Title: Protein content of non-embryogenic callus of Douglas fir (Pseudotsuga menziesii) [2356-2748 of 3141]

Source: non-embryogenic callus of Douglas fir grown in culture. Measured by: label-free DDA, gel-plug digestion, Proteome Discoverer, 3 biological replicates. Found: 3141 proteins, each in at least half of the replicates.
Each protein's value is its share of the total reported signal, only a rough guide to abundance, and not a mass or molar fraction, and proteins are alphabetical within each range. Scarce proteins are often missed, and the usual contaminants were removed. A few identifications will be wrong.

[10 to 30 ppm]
gene or accession,description
CAS1_BOVIN,
PSME_00000032-RA,probable GPI-anchored adhesin-like protein PGA55 isoform X2
PSME_00000128-RA,protein RRP45A
PSME_00000472-RA,3-ketoacyl-acyl carrier protein synthase I
PSME_00000506-RA,"elongation factor G-2, mitochondrial"
PSME_00000653-RA,"catalytic, putative"
PSME_00000729-RA,RNA polymerase II transcriptional coactivator KELP
PSME_00000738-RA,"leucine--tRNA ligase, cytoplasmic"
PSME_00000769-RA,protein HOTHEAD-like isoform X1
PSME_00000791-RA,putative oxidoreductase C1F5.03c
PSME_00000855-RA,glutathione S-transferase L3-like
PSME_00000872-RA,mitochondrial fission 1 protein A
PSME_00000878-RA,Uncharacterized protein isoform 2
PSME_00000960-RA,expansin-A1
PSME_00001260-RA,40S ribosomal protein S15a-like isoform X2
PSME_00001372-RA,heterogeneous nuclear ribonucleoprotein 1-like
PSME_00001518-RA,beta-glucosidase 24-like
PSME_00001643-RA,prosaposin-like isoform X1
PSME_00001826-RA,GMP synthase
PSME_00002049-RA,E3 ubiquitin-protein ligase RGLG1-like
PSME_00002052-RA,Polymerase/histidinol phosphatase-like
PSME_00002211-RA,cyanogenic beta-glucosidase-like isoform X1
PSME_00002229-RA,60S ribosomal protein L13a-4
PSME_00002244-RA,Localized to the inner membrane of the chloroplast
PSME_00002377-RA,
PSME_00002595-RA,"3-methyl-2-oxobutanoate hydroxymethyltransferase 1, mitochondrial-like"
PSME_00002631-RA,E3 ubiquitin-protein ligase UPL3-like
PSME_00002665-RA,poly
PSME_00002710-RA,aldehyde dehydrogenase family 2 member C4 isoform X1
PSME_00002755-RA,ras-related protein RABA5a-like
PSME_00002894-RA,symplekin
PSME_00002905-RA,heparanase-like protein 3
PSME_00003124-RA,UDP-glucose:glycoprotein glucosyltransferase
PSME_00003145-RA,60S ribosomal protein L4
PSME_00003288-RA,CCR4-NOT transcription complex subunit 1-like
PSME_00003289-RA,CCR4-NOT transcription complex subunit 1-like
PSME_00003498-RA,protein MEMO1 homolog
PSME_00003734-RA,aldo-keto reductase family 4 member C9
PSME_00003765-RA,U-box domain-containing protein 4
PSME_00003876-RA,spermidine synthase 1
PSME_00003885-RA,probable dolichyl-diphosphooligosaccharide--protein glycosyltransferase subunit 3B
PSME_00004074-RA,omega-hydroxypalmitate O-feruloyl transferase
PSME_00004180-RA,probable 26S proteasome non-ATPase regulatory subunit 3
PSME_00004217-RA,"mannosyl-oligosaccharide 1,2-alpha-mannosidase MNS3 isoform X2"
PSME_00004225-RA,probable pre-mRNA-splicing factor ATP-dependent RNA helicase
PSME_00004269-RA,importin-9
PSME_00004314-RA,uninformative
PSME_00004319-RA,probable phenylalanine--tRNA ligase beta subunit
PSME_00004341-RA,11-beta-hydroxysteroid dehydrogenase 1B
PSME_00004399-RA,expansin-like B1
PSME_00004521-RA,"protein DCL, chloroplastic-like"
PSME_00004525-RA,LOW QUALITY PROTEIN: protein FAM184A
PSME_00004841-RA,protein PEROXIN-4 isoform X1
PSME_00004871-RA,alpha-galactosidase 1-like isoform X1
PSME_00004895-RA,"phosphomethylpyrimidine synthase, chloroplastic isoform X1"
PSME_00005069-RA,serine/threonine-protein phosphatase 2A 65 kDa regulatory subunit A beta isoform
PSME_00005179-RA,beta-glucosidase 44-like
PSME_00005358-RA,40S ribosomal protein S24-1-like
PSME_00005592-RA,26S proteasome non-ATPase regulatory subunit 6
PSME_00005684-RA,vignain-like
PSME_00005921-RA,isoleucyl-tRNA synthetase family protein
PSME_00005934-RA,"cysteine--tRNA ligase, cytoplasmic isoform X2"
PSME_00006060-RA,"nudix hydrolase 19, chloroplastic"
PSME_00006287-RA,"deoxyhypusine synthase, putative"
PSME_00006308-RA,nuclear cap-binding protein subunit 1
PSME_00006491-RA,"carbamoyl-phosphate synthase large chain, chloroplastic"
PSME_00006579-RA,exportin-1
PSME_00006851-RA,probable linoleate 9S-lipoxygenase 5 isoform X1
PSME_00006858-RA,protein argonaute 4B
PSME_00006949-RA,translational activator GCN1-like isoform X1
PSME_00006951-RA,translational activator GCN1
PSME_00007084-RA,"probable glucan 1,3-beta-glucosidase A-like"
PSME_00007239-RA,"ubiquitin-conjugating enzyme 25, E2-like protein"
PSME_00007276-RA,"polyribonucleotide nucleotidyltransferase 2, mitochondrial"
PSME_00007303-RA,2-methylene-furan-3-one reductase-like
PSME_00007401-RA,40S ribosomal protein S3-3
PSME_00007485-RA,actin
PSME_00007511-RA,GDSL esterase/lipase At4g01130-like
PSME_00007553-RA,GTP-binding protein YPTM2
PSME_00007758-RA,subtilisin-like protease SBT5.3
PSME_00007815-RA,"30S ribosomal protein 2, chloroplastic"
PSME_00007880-RA,"phosphoribulokinase, chloroplastic"
PSME_00007937-RA,"peptidase, putative"
PSME_00008032-RA,"heat-shock protein, putative"
PSME_00008057-RA,"zeta-carotene desaturase, chloroplastic/chromoplastic"
PSME_00008087-RA,"LOW QUALITY PROTEIN: probable alanine--tRNA ligase, chloroplastic"
PSME_00008088-RA,"LOW QUALITY PROTEIN: probable alanine--tRNA ligase, chloroplastic"
PSME_00008307-RA,BAG family molecular chaperone regulator 4 isoform X1
PSME_00008309-RA,"fk506 binding protein, putative"
PSME_00008387-RA,beta-galactosidase 8
PSME_00008845-RA,elongation factor 1-gamma 2-like
PSME_00009109-RA,dynamin-related protein 3A-like
PSME_00009134-RA,Ku80 family protein
PSME_00009186-RA,structural maintenance of chromosomes protein 2-1
PSME_00009293-RA,histone H1 linker
PSME_00009567-RA,dynamin-related protein 3A
PSME_00009635-RA,glutathione S-transferase F10-like
PSME_00009636-RA,glutathione S-transferase
PSME_00009782-RA,caffeic acid 3-O-methyltransferase
PSME_00010153-RA,
PSME_00010331-RA,isocitrate lyase-like
PSME_00010464-RA,serine/arginine-rich-splicing factor SR34-like
PSME_00010506-RA,cathepsin B-like
PSME_00010658-RA,importin subunit beta-1
PSME_00010664-RA,polypyrimidine tract-binding protein homolog 1-like isoform X1
PSME_00010697-RA,flap endonuclease 1
PSME_00010716-RA,acyl-CoA-binding domain-containing protein 4
PSME_00010733-RA,trans-cinnamate 4-monooxygenase
PSME_00010871-RA,"2,3-bisphosphoglycerate-independent phosphoglycerate mutase, putative"
PSME_00010995-RA,"putative 3,4-dihydroxy-2-butanone kinase isoform X1"
PSME_00011005-RA,importin beta-like SAD2
PSME_00011211-RA,eukaryotic translation initiation factor 3 subunit E-like
PSME_00011245-RA,CBS domain-containing protein CBSCBSPB5 isoform X1
PSME_00011256-RA,"Chaperone binding,ATPase activators"
PSME_00011577-RA,GDSL esterase/lipase At2g04570-like
PSME_00011787-RA,YTH domain-containing family protein 2
PSME_00011927-RA,probable methyltransferase PMT9 isoform X1
PSME_00012645-RA,"magnesium-chelatase subunit ChlI, chloroplastic"
PSME_00012693-RA,putative proline--tRNA ligase C19C7.06
PSME_00012704-RA,transmembrane emp24 domain-containing protein p24delta9
PSME_00012777-RA,Ferredoxin--nitrite reductase
PSME_00012870-RA,Coatomer subunit beta-1
PSME_00012876-RA,hsp70 nucleotide exchange factor FES1 isoform X1
PSME_00013055-RA,late embryogenesis abundant D-like protein
PSME_00013340-RA,serine/threonine-protein kinase HT1
PSME_00013478-RA,SEC12-like protein 2
PSME_00013533-RA,"protoporphyrinogen oxidase, mitochondrial isoform X1"
PSME_00013820-RA,DEAD-box ATP-dependent RNA helicase 7
PSME_00014007-RA,RNA polymerase II degradation factor 1-like isoform X3
PSME_00014113-RA,WD-40 repeat-containing protein MSI1
PSME_00014376-RA,UDP-glycosyltransferase 86A2
PSME_00014395-RA,"ATPase 10, plasma membrane-type"
PSME_00014408-RA,serine/threonine-protein phosphatase BSL1 homolog isoform X2
PSME_00014442-RA,peroxidase 12
PSME_00014451-RA,protein argonaute 2-like
PSME_00014516-RA,"zeaxanthin epoxidase, chloroplastic"
PSME_00014592-RA,cytochrome P450 77A3
PSME_00014613-RA,DNA replication licensing factor MCM6
PSME_00014860-RA,gamma-glutamyltranspeptidase 3 isoform X2
PSME_00014907-RA,casein kinase I isoform delta-like
PSME_00014939-RA,"Eukaryotic aspartyl protease family protein, putative isoform 1"
PSME_00015027-RA,"phosphoglucan phosphatase DSP4, amyloplastic"
PSME_00015253-RA,26S proteasome non-ATPase regulatory subunit 13 homolog B
PSME_00015294-RA,DNA-directed RNA polymerases I and III subunit RPAC1 isoform X1
PSME_00015517-RA,"small heat shock protein, chloroplastic-like"
PSME_00015569-RA,4-coumarate--CoA ligase 2
PSME_00015624-RA,probable inactive receptor kinase At5g58300
PSME_00015890-RA,ENOYL-ACP REDUCTASE 1 family protein
PSME_00015939-RA,"ATP-dependent zinc metalloprotease FTSH 10, mitochondrial-like"
PSME_00015981-RA,ABC transporter F family member 1-like
PSME_00016217-RA,putative nuclear matrix constituent protein 1-like protein isoform X2
PSME_00016249-RA,"thiamine thiazole synthase 2, chloroplastic-like"
PSME_00016293-RA,deSI-like protein At4g17486
PSME_00016393-RA,ribosome maturation protein SBDS
PSME_00016521-RA,"electron transporter, putative"
PSME_00016661-RA,EXORDIUM like 2
PSME_00016764-RA,universal stress protein A-like protein
PSME_00016967-RA,NADH dehydrogenase
PSME_00017034-RA,40S ribosomal protein S12-like
PSME_00017110-RA,tRNA-dihydrouridine(47) synthase
PSME_00017292-RA,"3-deoxy-manno-octulosonate cytidylyltransferase, mitochondrial-like"
PSME_00017412-RA,26S proteasome non-ATPase regulatory subunit 9 isoform X1
PSME_00017472-RA,large proline-rich protein BAG6-like
PSME_00017506-RA,branchpoint-bridging protein-like
PSME_00017555-RA,SNF1-related protein kinase regulatory subunit gamma-1-like
PSME_00017758-RA,Plastid developmental protein DAG
PSME_00017953-RA,probable linoleate 9S-lipoxygenase 5 isoform X1
PSME_00018022-RA,"protein TIC 22, chloroplastic"
PSME_00018060-RA,programmed cell death protein 4-like
PSME_00018077-RA,ER membrane protein complex subunit 8/9 homolog
PSME_00018317-RA,"protein TOC75-3, chloroplastic"
PSME_00018579-RA,40S ribosomal protein S10-like
PSME_00018611-RA,splicing factor U2AF-associated protein 2 isoform X1
PSME_00018706-RA,IST1-like protein
PSME_00019076-RA,Uncharacterized protein TCM_025858
PSME_00019161-RA,aspartic proteinase Asp1
PSME_00019243-RA,GMP synthase
PSME_00019374-RA,vacuolar protein sorting-associated protein VTA1 homolog
PSME_00019416-RA,cyprosin
PSME_00019467-RA,splicing factor U2af large subunit B-like isoform X2
PSME_00019563-RA,
PSME_00019619-RA,40S ribosomal protein S24-1
PSME_00019626-RA,multicopper oxidase LPR2-like
PSME_00019896-RA,tRNA (guanine-N(7)-)-methyltransferase
PSME_00019903-RA,probable nucleoredoxin 1
PSME_00019923-RA,peroxidase 31
PSME_00019943-RA,"zeaxanthin epoxidase, chloroplastic"
PSME_00019984-RA,serine/arginine-rich-splicing factor SR34-like
PSME_00020175-RA,uninformative
PSME_00020312-RA,phosphate metabolism protein 8-like
PSME_00020560-RA,flowering time control protein FCA isoform X4
PSME_00020578-RA,cell division control protein 48 homolog E-like
PSME_00020622-RA,glutathione S-transferase omega-like 2 isoform X2
PSME_00020679-RA,"glutamate--tRNA ligase, cytoplasmic"
PSME_00020871-RA,dnaJ homolog subfamily C member 2
PSME_00021289-RA,phosphoenolpyruvate carboxylase 4
PSME_00021338-RA,uninformative
PSME_00021747-RA,Defensin MtDef4.4
PSME_00022248-RA,"carotenoid 9,10(9',10')-cleavage dioxygenase"
PSME_00022454-RA,
PSME_00022950-RA,Uncharacterized protein isoform 1
PSME_00023315-RA,"copper chaperone for superoxide dismutase, chloroplastic"
PSME_00023616-RA,tubulin gamma-1 chain
PSME_00023621-RA,microtubule-associated protein TORTIFOLIA1-like
PSME_00023645-RA,SUMO-activating enzyme subunit 2
PSME_00023672-RA,eukaryotic translation initiation factor 3 subunit B-like
PSME_00023862-RA,NPL4-like protein 1
PSME_00023868-RA,ATPase family AAA domain-containing protein 3-B
PSME_00024124-RA,7-deoxyloganetin glucosyltransferase-like
PSME_00024192-RA,nucleolin 1
PSME_00024729-RA,LOW QUALITY PROTEIN: serine carboxypeptidase 2-like
PSME_00024734-RA,UDP-arabinopyranose mutase 1
PSME_00024820-RA,pre-mRNA-splicing factor 38B
PSME_00024827-RA,stress-related protein-like
PSME_00025154-RA,mRNA turnover protein 4 homolog
PSME_00025177-RA,"adenine nucleotide transporter BT1, chloroplastic/mitochondrial"
PSME_00025182-RA,"Mitochondrial glycoprotein family protein, putative isoform 1"
PSME_00025239-RA,protein transport protein SEC23
PSME_00025493-RA,TBC1 domain family member 13-like
PSME_00025512-RA,cell division control protein 48 homolog D
PSME_00025694-RA,polygalacturonase
PSME_00026001-RA,
PSME_00026098-RA,fimbrin-2
PSME_00026147-RA,4-coumarate--CoA ligase-like 7
PSME_00026241-RA,probable receptor protein kinase TMK1
PSME_00026346-RA,
PSME_00026521-RA,E3 ubiquitin-protein ligase RING1-like
PSME_00026748-RA,Multimeric translocon complex in the outer envelope membrane 132
PSME_00026768-RA,prolyl endopeptidase-like
PSME_00026776-RA,aspartic proteinase nepenthesin-1
PSME_00026859-RA,germin-like protein 5
PSME_00026913-RA,"Cultured cell, putative isoform 1"
PSME_00028045-RA,NADH dehydrogenase
PSME_00028178-RA,retinol dehydrogenase 12-like
PSME_00028352-RA,seed biotin-containing protein SBP65
PSME_00028583-RA,60S ribosomal protein L38
PSME_00029052-RA,"hydroxymethylglutaryl-CoA lyase, mitochondrial-like isoform X1"
PSME_00029194-RA,2-oxoglutarate-iron(II)-dependent oxygenase
PSME_00029203-RA,ABC transporter I family member 20 isoform X1
PSME_00029205-RA,"formyltetrahydrofolate deformylase 1, mitochondrial isoform X1"
PSME_00029325-RA,strictosidine synthase 1-like
PSME_00029357-RA,RNA-binding protein 24-B
PSME_00029410-RA,"Glycosyl hydrolase of Uncharacterized protein function (DUF1680), putative isoform 1"
PSME_00029479-RA,nephrocystin-3
PSME_00029503-RA,tRNA (cytosine(34)-C(5))-methyltransferase
PSME_00029681-RA,nifU-like N-terminal domain-containing protein
PSME_00029766-RA,GHMP kinase-related family protein
PSME_00029838-RA,DEAD-box ATP-dependent RNA helicase 8
PSME_00030154-RA,(+)-neomenthol dehydrogenase-like isoform X1
PSME_00030267-RA,ribose-phosphate pyrophosphokinase 1
PSME_00030767-RA,ras-related protein RABE1a
PSME_00030854-RA,"(-)-camphene/tricyclene synthase, chloroplastic-like isoform X2"
PSME_00030931-RA,putative 12-oxophytodienoate reductase 11
PSME_00031000-RA,chalcone synthase 1
PSME_00031056-RA,peroxidase 12-like
PSME_00031065-RA,UDP-glycosyltransferase 74F1-like
PSME_00031098-RA,cell division cycle protein 48 homolog
PSME_00031388-RA,probable prolyl 4-hydroxylase 3
PSME_00031495-RA,isoflavone reductase-like protein
PSME_00031559-RA,probable methyltransferase PMT21
PSME_00031611-RA,"ribulose bisphosphate carboxylase/oxygenase activase, chloroplastic isoform X1"
PSME_00031628-RA,60S ribosomal protein L6-like
PSME_00031660-RA,subtilisin-like protease SBT3.5
PSME_00032160-RA,rab proteins geranylgeranyltransferase component A 2 isoform X1
PSME_00032391-RA,exocyst complex component SEC10
PSME_00032582-RA,long chain base biosynthesis protein 2a
PSME_00032667-RA,histone acetyltransferase type B catalytic subunit
PSME_00032764-RA,glutathione S-transferase U17
PSME_00033200-RA,peroxidase 12-like
PSME_00033303-RA,Uncharacterized protein isoform 2
PSME_00033350-RA,Proteasome inhibitor-related
PSME_00033974-RA,probable UDP-arabinose 4-epimerase 2 isoform X1
PSME_00034191-RA,peroxidase 4-like
PSME_00034362-RA,probable histone H2A.5
PSME_00034549-RA,nicastrin
PSME_00034634-RA,dolichyl-diphosphooligosaccharide--protein glycosyltransferase subunit STT3B
PSME_00034854-RA,dihydroflavonol-4-reductase-like
PSME_00034966-RA,"pheophorbide a oxygenase, chloroplastic-like"
PSME_00035113-RA,ELAV-like protein 1 isoform X2
PSME_00035361-RA,late embryogenesis abundant protein EMB564-like
PSME_00035376-RA,microtubule-associated protein RP/EB family member 1B-like
PSME_00035440-RA,ubiquitin-like modifier-activating enzyme 5 isoform X1
PSME_00035579-RA,probable linoleate 9S-lipoxygenase 5
PSME_00035642-RA,sucrose nonfermenting 4-like protein isoform X2
PSME_00035785-RA,PHD finger protein ALFIN-LIKE 4
PSME_00035961-RA,serine/arginine-rich splicing factor RS41 isoform X2
PSME_00036218-RA,RNA polymerase II-associated protein 3 isoform X2
PSME_00036239-RA,high mobility group B protein 1-like
PSME_00036347-RA,dnaJ homolog subfamily B member 13-like
PSME_00036389-RA,RNA-binding protein FUS
PSME_00036654-RA,uncharacterized transmembrane protein DDB_G0289901
PSME_00036672-RA,putative amidase C869.01-like isoform X3
PSME_00036920-RA,nucleolar protein 56-like
PSME_00037003-RA,leucoanthocyanidin dioxygenase
PSME_00037317-RA,Uncharacterized protein TCM_006229
PSME_00037418-RA,mavicyanin
PSME_00037478-RA,
PSME_00037608-RA,small glutamine-rich tetratricopeptide repeat-containing protein-like
PSME_00037658-RA,"50S ribosomal protein HLP, mitochondrial"
PSME_00037675-RA,glutathione S-transferase U17-like isoform X2
PSME_00037713-RA,40S ribosomal protein S15-like
PSME_00037720-RA,peroxidase 12-like
PSME_00037940-RA,putative receptor-like protein kinase At4g00960
PSME_00038097-RA,actin-101-like isoform X1
PSME_00038464-RA,ER membrane protein complex subunit 8/9 homolog
PSME_00038507-RA,BON1-associated protein 2
PSME_00038561-RA,phosphoglycerate kinase
PSME_00038646-RA,"outer envelope pore protein 16-2, chloroplastic-like isoform X2"
PSME_00038713-RA,LOW QUALITY PROTEIN: serine/threonine-protein kinase ATR-like
PSME_00039380-RA,protein HOTHEAD-like isoform X1
PSME_00039522-RA,phytochrome A-associated F-box protein
PSME_00039587-RA,ALG-2 interacting protein X
PSME_00039738-RA,cytochrome P450 CYP736A12-like
PSME_00040080-RA,protein ELC-like
PSME_00040454-RA,polyadenylation and cleavage factor homolog 4 isoform X3
PSME_00040603-RA,short-chain dehydrogenase reductase 2a-like
PSME_00040732-RA,probable phospholipid hydroperoxide glutathione peroxidase
PSME_00040985-RA,stress-related protein
PSME_00041149-RA,pyrophosphate-energized vacuolar membrane proton pump-like
PSME_00041329-RA,oxidoreductase
PSME_00041607-RA,Uncharacterized protein TCM_039969
PSME_00041704-RA,UDP-glycosyltransferase 74E1
PSME_00041823-RA,monodehydroascorbate reductase
PSME_00041841-RA,"(R,S)-reticuline 7-O-methyltransferase-like"
PSME_00042207-RA,uncharacterized acetyltransferase At3g50280
PSME_00042227-RA,"cytochrome c1-2, heme protein, mitochondrial"
PSME_00042465-RA,uninformative
PSME_00042725-RA,60S ribosomal protein L26-1
PSME_00043118-RA,not_annotated
PSME_00043205-RA,piriformospora indica-insensitive protein 2
PSME_00043523-RA,"DCD domain protein, putative isoform 2"
PSME_00043627-RA,hypersensitive-induced response protein 4
PSME_00043689-RA,putative germin-like protein 2-1
PSME_00043821-RA,geranylgeranyl transferase type-2 subunit alpha
PSME_00043956-RA,"Nucleic acid-binding, OB-fold-like protein"
PSME_00044018-RA,RNA and export factor-binding protein 2
PSME_00044176-RA,putative UDP-rhamnose:rhamnosyltransferase 1
PSME_00044312-RA,beta-adaptin-like protein A
PSME_00044352-RA,dehydrin Rab18-like
PSME_00044461-RA,not_annotated
PSME_00044587-RA,tetratricopeptide repeat protein 1
PSME_00044610-RA,putative 12-oxophytodienoate reductase 11 isoform X2
PSME_00044806-RA,"thioredoxin X, chloroplastic"
PSME_00044818-RA,Uncharacterized protein isoform 2
PSME_00045055-RA,putative 4-hydroxy-4-methyl-2-oxoglutarate aldolase 3
PSME_00045614-RA,"chaperonin CPN60-2, mitochondrial-like"
PSME_00045632-RA,Multimeric translocon complex in the outer envelope membrane 132
PSME_00045635-RA,40S ribosomal protein S18
PSME_00045762-RA,dr1-associated corepressor isoform X2
PSME_00045898-RA,BAH and coiled-coil domain-containing protein 1-like
PSME_00046158-RA,"sigma factor sigb regulation protein rsbq, putative"
PSME_00046222-RA,DEAD-box ATP-dependent RNA helicase 24-like
PSME_00046440-RA,RNA polymerase II transcriptional coactivator KIWI
PSME_00046521-RA,ribonuclease 1-like
PSME_00046546-RA,"geranylgeranyl diphosphate reductase, chloroplastic"
PSME_00046864-RA,cell division cycle 5-like protein
PSME_00046906-RA,protein STRICTOSIDINE SYNTHASE-LIKE 5-like
PSME_00047618-RA,patellin-6
PSME_00048317-RA,1-Cys peroxiredoxin PER1
PSME_00048393-RA,"tRNA pseudouridine synthase A, mitochondrial-like"
PSME_00048649-RA,heterogeneous nuclear ribonucleoprotein 1
PSME_00048930-RA,21 kDa protein
PSME_00049017-RA,mannose-1-phosphate guanylyltransferase 1
PSME_00049394-RA,ROP interactive partner 5 isoform 2
PSME_00049459-RA,probable transcription factor PosF21
PSME_00049467-RA,non-specific phospholipase C1
PSME_00049627-RA,AP-4 complex subunit epsilon isoform X1
PSME_00049784-RA,light-regulated protein
PSME_00050131-RA,serine hydroxymethyltransferase 4-like
PSME_00050168-RA,deoxyuridine 5'-triphosphate nucleotidohydrolase
PSME_00050277-RA,Peptidyl-prolyl cis-trans isomerase Pin1
PSME_00050316-RA,flavonol synthase/flavanone 3-hydroxylase-like
PSME_00050511-RA,eukaryotic translation initiation factor 3 subunit C
PSME_00050594-RA,"gibberellin 20-oxidase, putative"
PSME_00051006-RA,24-methylene lophenol C-24 methyltransferase
PSME_00051954-RA,galactose oxidase-like
PSME_00052358-RA,germin-like protein subfamily 1 member 1
PSME_00052472-RA,scopoletin glucosyltransferase
PSME_00052480-RA,scopoletin glucosyltransferase
PSME_00052685-RA,
PSME_00053050-RA,translation initiation factor eIF-2B subunit epsilon
PSME_00053185-RA,uncharacterized oxidoreductase At4g09670
PSME_00053409-RA,
PSME_00053828-RA,histone H1-like
PSME_00054597-RA,early nodulin-like protein 1
PSME_00054700-RA,UDP-glycosyltransferase 85A2-like
PSME_00054889-RA,alcohol dehydrogenase
PSME_00055903-RA,serine/threonine-protein phosphatase 6 regulatory ankyrin repeat subunit B-like
PSME_00056090-RA,uncharacterized TPR repeat-containing protein At1g05150-like isoform X1
PSME_00056101-RA,mitochondrial import inner membrane translocase subunit TIM17-2-like
PSME_00056175-RA,"translocase of chloroplast 120, chloroplastic-like isoform X1"
PSME_00056337-RA,splicing factor 3B subunit 1
PSME_00056352-RA,probable prefoldin subunit 2